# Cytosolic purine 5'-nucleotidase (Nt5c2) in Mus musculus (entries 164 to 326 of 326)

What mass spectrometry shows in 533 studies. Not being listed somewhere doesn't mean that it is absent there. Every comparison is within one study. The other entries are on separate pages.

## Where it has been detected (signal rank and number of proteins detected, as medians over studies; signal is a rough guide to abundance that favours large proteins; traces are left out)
  paw skin | #2600 of 6900 (2 studies, 2500 to 2700)
  epididymal white adipose tissue | #2300 of 5500 (4 studies, 1400 to 3100)
  gonadal white adipocytes | #2700 of 7600 (1 study)
  activated splenocytes | #2200 of 5000 (1 study)
  spinal cord macrophages | #2900 of 8400 (1 study)
  embryonic cerebral cortex | #2500 of 6200 (2 studies, 2500 to 2600)
  peritoneal macrophages | #2600 of 6800 (1 study)
  B cells | #2600 of 6800 (2 studies, 2400 to 2900)
  hippocampal neurons | #2800 of 7300 (2 studies, 2000 to 3500)
  peritoneal exudate cells | #2300 of 4700 (1 study)
  primary neurons | #3100 of 9200 (1 study)
  brown adipose tissue | #2200 of 4700 (8 studies, middle half 2000 to 2500)
  C2C12 myotubes | #2000 of 3600 (3 studies, 1500 to 3800)
  subcutaneous adipose tissue | #2600 of 6200 (2 studies, 2500 to 2700)
  thoracic aorta | #3000 of 7900 (1 study)
  corpus callosum | #2400 of 5100 (2 studies, 1900 to 2900)
  hematopoietic progenitor cells | #2700 of 6600 (1 study)
  kidney tubules | #2600 of 6100 (2 studies, 2400 to 2800)
  retinal progenitor cells | #2300 of 4700 (1 study)
  CD4+ T cells | #2800 of 7100 (7 studies, 2500 to 3700)
  adipose tissue | #2700 of 6500 (1 study)
  gastric epithelial cells | #2200 of 4400 (1 study)
  cecum | #2200 of 4200 (1 study)
  cortical thymic epithelial cells | #1800 of 2900 (1 study)
  natural killer cells | #2300 of 4600 (1 study)
  NSC-34 cells | #2700 of 6300 (1 study)
  bone marrow monocytes | #2200 of 4100 (1 study)
  striatum | #2600 of 5700 (7 studies, 1800 to 3500)
  preMegE bone marrow progenitors | #2300 of 4200 (1 study)
  astrocytes | #2900 of 6800 (2 studies, 2700 to 3200)
  muscle satellite cells | #1800 of 2700 (1 study)
  liver | #2700 of 5700 (46 studies, middle half 2300 to 3000)
  peritoneal mast cells | #2400 of 4700 (1 study)
  retina | #2800 of 6100 (5 studies, 2000 to 4400)
  mIMCD-3 cells | #2500 of 5100 (2 studies, 2500 to 2600)
  fibroblasts | #2900 of 6400 (2 studies, 2800 to 2900)
  bEnd.3 cells | #2600 of 5300 (2 studies, 2100 to 3200)
  hippocampus | #2500 of 4900 (29 studies, middle half 2100 to 2800)
  alveolar type 2 cells | #2200 of 3700 (1 study)
  KP-1 cells | #2200 of 3600 (1 study)
  spinal cord | #2200 of 3500 (3 studies, 1600 to 2500)
  subcutaneous white adipose tissue | #2900 of 6100 (3 studies, 2300 to 2900)
  skin fibroblasts | #2700 of 5400 (1 study)
  embryonic stem cells | #2700 of 5000 (22 studies, middle half 2400 to 3100)
  cortico-hippocampal neurons | #2300 of 3800 (1 study)
  mast cells | #3100 of 6600 (1 study)
  splenic red pulp macrophages | #3100 of 6400 (1 study)
  lung fibroblasts | #3200 of 7100 (1 study)
  dentate gyrus | #2600 of 4700 (1 study)
  ovary | #3200 of 6900 (2 studies, 3000 to 3400)
  prefrontal cortex | #2900 of 5600 (4 studies, 1900 to 3200)
  neural stem cells | #2500 of 4000 (3 studies, 1700 to 2800)
  pericytes | #2800 of 5000 (1 study)
  dorsal root ganglion | #3800 of 8800 (2 studies, 3600 to 4000)
  head | #3100 of 5800 (1 study)
  glomerular endothelial cells | #2600 of 4000 (1 study)
  muscle | #2500 of 3500 (1 study)
  cerebral cortex | #2900 of 5000 (11 studies, middle half 2300 to 3200)
  spinal cord stem cell cultures | #2900 of 4900 (1 study)
  glomerulus | #2700 of 4200 (3 studies, 2400 to 3700)
  blastocyst | #3000 of 5100 (2 studies, 2800 to 3300)
  neural retina | #3400 of 6200 (2 studies, 3200 to 3500)
  naive CD8+ T cells | #2800 of 4300 (1 study)
  cortical astrocytes | #3500 of 6500 (1 study)
  calvarial osteoblasts | #3100 of 4800 (1 study)
  N9 microglia | #3500 of 6300 (1 study)
  proximal colon | #3400 of 5900 (1 study)
  gastruloids | #3100 of 5000 (1 study)
  Hepa 1-6 cells | #3500 of 6100 (2 studies, 2200 to 4800)
  pluripotent stem cells | #3800 of 7000 (1 study)
  marginal zone B cells | #3200 of 4900 (1 study)
  splenic marginal zone B cells | #3200 of 4900 (1 study)
  hepatocytes | #4000 of 7700 (2 studies, 3200 to 4800)
  forebrain excitatory neurons | #3200 of 4700 (1 study)
  cortex | #3400 of 5400 (2 studies, 2900 to 4000)
  CGR8 cells | #3600 of 6000 (1 study)
  activated CD4+ T cells | #3300 of 4800 (1 study)
  intestine | #4300 of 8000 (1 study)
  small intestine | #3800 of 6000 (2 studies, 3500 to 4000)
  distal colon | #3900 of 6000 (1 study)
  liver sinusoidal endothelial cells | #4100 of 6500 (1 study)
  mammary xenograft tumor (Homo sapiens with Mus musculus) | #4700 of 8100 (1 study)
  intestinal epithelial cells | #4800 of 7300 (1 study)
  hepatoma cells | #5600 of 8600 (1 study)

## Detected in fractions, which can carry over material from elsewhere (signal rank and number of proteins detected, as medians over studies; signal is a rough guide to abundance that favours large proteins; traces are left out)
  bone marrow, cytoplasm | #1000 of 7300 (1 study)
  bone marrow neutrophils, neutrophil extracellular traps (Mus musculus with SFTS virus) | #790 of 4200 (1 study)
  bone marrow neutrophils, neutrophil extracellular traps | #890 of 4600 (1 study)
  primary myoblasts, cytoplasm | #820 of 3800 (1 study)
  retina outer nuclear layer, outer nuclear layer | #800 of 3200 (1 study)
  cancer-associated fibroblasts, culture medium | #1000 of 3400 (1 study)
  MH-S cells, extracellular vesicles | #1200 of 4300 (1 study)
  kidney, nuclear extract | #1500 of 7200 (1 study)
  hippocampus, cytosol | #1800 of 7800 (1 study)
  C2C12 cells, cytoplasm | #1700 of 6900 (1 study)
  heart left ventricle, soluble fraction | #1600 of 5500 (1 study)
  lung, nuclear extract | #1900 of 7400 (1 study)
  cerebral cortex, cytosol | #2100 of 8200 (1 study)
  bone marrow, membranes | #2200 of 8500 (1 study)
  brain microvessels, microvascular fragments | #2300 of 9100 (1 study)

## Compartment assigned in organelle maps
  cytosol | kidney

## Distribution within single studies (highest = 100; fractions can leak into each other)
  podocytes 100, glomerular endothelial cells 61, mesangial cells 34
  thymus 100, kidney 99, lung 47, spleen 41
  MII oocytes 100, late 1-cell embryo 85, late 2-cell embryo 76, 4-cell embryo 69, down to blastocyst 20
  cultured microglia 100, BV-2 cells 60, microglia 41
  bone marrow 100, heart 96, spleen 78, kidney 66, down to skeletal muscle 24
  fractions of neural stem cells: cytosol 100, whole 58, nucleus 21
  fractions of 4T1 cells: large extracellular vesicles 100, 2800 g pellet 90, blebbisomes 61, motile vesicles 48, down to small extracellular vesicles 39

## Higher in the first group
  LPS + IL-4 stimulation vs naive [primary B cells from mouse lymph nodes, activated in culture]: 2.5-fold (n=3)
  LPS and IL-4 (24 h) vs naive [CD19+ B cells sorted from lymph nodes of adult C57BL/6 mice]: 1.7-fold (n=3)
  anti-CD40 (40 h) vs naive [B cells purified from lymph nodes of adult C57BL/6 mice]: 1.5-fold (n=3)
  anti-IgM (40 h) vs naive [B cells purified from lymph nodes of adult C57BL/6 mice]: 2.3-fold (n=3)
  anti-IgM + anti-CD40 (40 h) vs naive [B cells purified from lymph nodes of adult C57BL/6 mice]: 2-fold (n=3)
  CD3/CD28 stimulation for 48 h vs not stimulated, Foxk1 knockout [CD8+ T cells from wild-type mice]: 1.6-fold (n=4)
  48 h vs 0 h [mouse embryonic stem cell-derived gastruloids]: 2.1-fold (n=3)
  72 h vs 0 h [mouse embryonic stem cell-derived gastruloids]: 2.2-fold (n=3)
  96 h vs 0 h [mouse embryonic stem cell-derived gastruloids]: 1.9-fold (n=3)
  120 h vs 0 h [mouse embryonic stem cell-derived gastruloids]: 2-fold (n=3)
  day 4 neutrophils vs day 0 progenitors, control cells [neutrophils differentiated from mouse Hoxb8 cells for 4 days vs mouse Hoxb8 cell-derived progenitors, before differentiation]: 1.8-fold (n=3)
  4 weeks vs 1 week of age [kidney of C57BL/6J mice]: 1.6-fold (n=10)
  Apc/Smad4 intestinal cancer cachexia vs wild-type littermates, females [liver of C57BL/6N-background mice]: 1.6-fold (n=2)
  liver-specific Lonp1 knockout vs wild type [liver of mice]: 1.6-fold (n=3)
  hepatocyte-specific Atg7 knockout vs control [cytoplasmic fraction of livers from 3-month-old C57BL/6 mice]: 2.3-fold
  450 mOsm/l medium vs 350 mOsm/l control, both at 37 °C [quiescent primary lung fibroblasts from mice, grown to confluence in culture]: 1.5-fold (n=2)
  24 h activation with anti-CD3/CD28 vs resting, young mice [naive CD4+ T cells purified from spleens of mice]: 2.3-fold (n=3)
  Mettl9 knockout vs wild type [neural stem cells differentiated in culture from mouse E14 embryonic stem cells]: 1.6-fold (n=3)
  postnatal day 15 vs day 10 [oocytes isolated from mouse ovaries]: 1.6-fold (n=6)
  beta-cell Vps41 knockout vs floxed control [pancreatic islets of female mice]: 1.5-fold (n=3)

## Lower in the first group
  blastocyst vs full-grown oocyte [blastocysts from C57BL/6J female x PWK/PhJ male mice, cultured in vitro from 8-cell embryos vs full-grown oocytes of C57BL/6J female mice]: 7.6-fold (n=2)
  leukemia with heterozygous mutant IL7R vs control pro/pre-B cells [sorted CD45-intermediate B220-intermediate IgM-negative pro- and pre-B cell precursors from bone marrow of mice]: 1.6-fold (n=3)
  Ant2 knockout vs wild type [CD8 T cells from spleen of mice]: quantified only in Wild type (n=5)
  transfected Kdo2-lipid A (1 ng/mL, 24 h) vs untreated [immortalized bone-marrow-derived macrophages from mice]: 1.8-fold (n=3)
  LPS (6 h) vs untreated, in MARCKS knockout cells [immortalized mouse macrophages with CRISPR MARCKS knockout]: 2.2-fold (n=3)
  LPS (24 h) vs untreated, in MARCKS knockout cells [immortalized mouse macrophages with CRISPR MARCKS knockout]: 2.5-fold (n=3)
  postnatal day 30 vs postnatal day 1, wild type [whole lenses of postnatal day 30 C57BL/6J mice vs whole lenses of postnatal day 1 C57BL/6J mice]: 1.3-fold (n=3)
  4F mini-oocytes (day 21) vs in vivo fully grown oocytes [oocyte-like cells (mini-oocytes) induced in culture from mouse embryonic stem cells vs fully grown oocytes collected from ovaries of mice]: 1.7-fold (n=3)
  8F mini-oocytes (day 21) vs in vivo fully grown oocytes [oocyte-like cells (mini-oocytes) induced in culture from mouse embryonic stem cells vs fully grown oocytes collected from ovaries of mice]: 1.7-fold (n=3)
  4 weeks vs 1 week of age [spleen of C57BL/6J mice]: 1.5-fold (n=10)
  smooth muscle-specific LRP1 knockout vs wild type [superior mesenteric artery of 14-week-old mice]: quantified only in wild type (n=4)

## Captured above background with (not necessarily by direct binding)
  photocatalyst CAT-S labeling vs no-catalyst control [streptavidin pull-downs of mitochondrial proximity-labeled proteins from dissociated kidney cells of healthy C57BL/6 mice]: 2.5-fold (n=3)

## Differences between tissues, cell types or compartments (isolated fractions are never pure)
  MoVes vs large EVs [extracellular vesicles from mouse 4T1 breast cancer cells]: 2.4-fold lower (n=3)
  isolated brain endothelial cells vs full brain tissue [Mus musculus]: 2.2-fold higher (n=4)
  dorsal spinal cord vs dorsal root ganglia [Mus musculus]: 2-fold higher (n=6)
  kidney vs brain [Mus musculus]: 1.4-fold higher (n=2)
  kidney vs liver, ZT4 [Mus musculus nuclear extract]: 2.1-fold higher (n=3)
  kidney vs liver, ZT7 [Mus musculus nuclear extract]: 2.6-fold higher (n=3)
  kidney vs liver, ZT10 [Mus musculus nuclear extract]: 3.2-fold higher (n=3)
  left atrium vs left ventricle [heart tissue of mice]: 1.8-fold higher (n=3)
  lung vs kidney [Mus musculus]: 2.3-fold lower (n=3)
  mesangial cells vs endothelial cells [Mus musculus]: 1.7-fold lower (n=5)
  nucleus vs whole cell input [mouse neural stem cells]: 2.7-fold lower (n=4)
  nucleus vs cytosol [mouse neural stem cells]: 4.8-fold lower (n=4)
  pDC vs cDC1 [Mus musculus]: 1.9-fold lower (n=4)
  pDC vs cDC2 [Mus musculus]: 1.6-fold lower (n=4)
  preCFU-E vs preMegE, both wild type [Mus musculus]: 1.9-fold higher (n=3)
  thymus vs spleen [Mus musculus]: 2.1-fold higher (n=3)

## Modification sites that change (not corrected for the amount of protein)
  S511 phosphorylation (Q3V1L4): insulin (100 nM, 10 min) vs no insulin, in antimycin A-treated cells [mouse 3T3-L1 adipocytes differentiated in culture]: 1.9-fold higher (n=4)
  S511 phosphorylation (Q3V1L4): chronic insulin vs untreated, both insulin-stimulated [mouse 3T3-L1 adipocytes differentiated in culture]: 2.6-fold lower (n=4)
  S511 phosphorylation (Q3V1L4): JAK2 V617F vs wild-type JAK2, both untreated [mouse Ba/F3 pro-B cells expressing JAK2]: quantified only in V617F untreated (n=4)
  S511 phosphorylation (Q3V1L4): high KCl (56 mM, 5 min) vs low KCl (5.6 mM, 5 min) [cultured hippocampal neurons from mouse embryos (DIV21)]: 2.1-fold higher (n=4)
  S511 phosphorylation (Q3V1L4): 450 mOsm/l medium vs 350 mOsm/l control, both at 37 °C [quiescent primary lung fibroblasts from mice, grown to confluence in culture]: 2.1-fold higher (n=2)
  S511 phosphorylation (Q3V1L4): norepinephrine (30 min) vs untreated [isolated pancreatic islets of mice]: 1.6-fold lower (n=3)
  S529 phosphorylation (Q3V1L4): Fgfr2 lacking exon 18 vs full-length Fgfr2 [mouse NMuMG mammary epithelial cells stably expressing the indicated construct]: 1.6-fold higher (n=4)
  T510 phosphorylation (Q3V1L4): 450 mOsm/l medium vs 350 mOsm/l control, both at 37 °C [quiescent primary lung fibroblasts from mice, grown to confluence in culture]: 1.7-fold higher (n=2)